3-Hydroxy-3-methylglutaryl-CoA

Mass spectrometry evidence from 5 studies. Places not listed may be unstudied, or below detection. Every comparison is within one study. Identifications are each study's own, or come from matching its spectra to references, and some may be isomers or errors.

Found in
prostate (Homo sapiens)  1 study
blood (Homo sapiens)  1 study
right ventricle (Homo sapiens)  1 study
heart (Mus musculus)  1 study
liver (Mus musculus)  1 study
extensor digitorum longus muscle (Mus musculus)  1 study